## USP7 – Ubiquitin carboxyl-terminal hydrolase 7 in Sus scrofa [F1RKZ6]

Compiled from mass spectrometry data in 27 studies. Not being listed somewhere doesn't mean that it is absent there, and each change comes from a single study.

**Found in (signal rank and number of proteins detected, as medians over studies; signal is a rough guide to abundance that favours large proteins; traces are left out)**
endometrium — no. 400 of 5100 (1 study)
granulosa cells — no. 450 of 3700 (2 studies, 360 to 540)
oocytes — no. 380 of 1700 (1 study)
peripheral blood mononuclear cells — no. 550 of 2800 (1 study)
pituitary gland — no. 910 of 6400 (1 study)
heart left ventricle — no. 700 of 3500 (1 study)
sperm — no. 460 of 1500 (2 studies, 200 to 730)
anterior pituitary cells — no. 1100 of 6400 (1 study)
cerebral cortex — no. 1100 of 4600 (1 study)
sperm — no. 660 of 1700 (1 study)
ileum — no. 950 of 3300 (1 study)
pancreatic ductal organoids — no. 1500 of 8300 (1 study)
caudate nucleus — no. 1200 of 5100 (1 study)
airway leukocytes — no. 850 of 2400 (1 study)
stomach fundus — no. 860 of 2400 (1 study)
left atrium — no. 1300 of 5200 (1 study)
right atrium — no. 1300 of 5200 (1 study)
right ventricle — no. 1300 of 5000 (1 study)
left ventricle — no. 1300 of 5000 (1 study)
IPEC-J2 cells (Sus scrofa with Salmonella enterica) — no. 940 of 2100 (1 study)
lung — no. 1400 of 4200 (2 studies, 870 to 1900)
IPEC-J2 cells — no. 1000 of 2000 (1 study)
artery — no. 1000 of 2100 (1 study)
lung lower lobe — no. 1300 of 3200 (1 study)
cecum — no. 1400 of 3500 (1 study)
lung upper lobe — no. 1300 of 2900 (1 study)
kidney — no. 1400 of 3300 (1 study)
proximal colon — no. 1400 of 3500 (1 study)
duodenum — no. 1500 of 3500 (1 study)
jejunum — no. 1500 of 3500 (1 study)
pancreas — no. 2100 of 6500 (2 studies, 1700 to 2500)
longissimus dorsi muscle — no. 2200 of 5100 (1 study)
lung — no. 2100 of 4600 (1 study)
liver — no. 2400 of 5600 (1 study)
stomach pylorus — no. 1800 of 3000 (1 study)
distal colon — no. 2200 of 3200 (1 study)

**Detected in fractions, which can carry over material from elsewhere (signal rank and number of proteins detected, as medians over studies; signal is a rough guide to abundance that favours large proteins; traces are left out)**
kidney, cytosol — no. 410 of 1600 (1 study)

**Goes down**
cytosolic fraction of kidney from weaned piglets; mycotoxin diet plus antioxidants vs standard diet: 1.7× (n=4)
cytosolic fraction of kidney from weaned piglets; antioxidant supplementation vs none, both on mycotoxin-contaminated diet: 1.8× (n=4)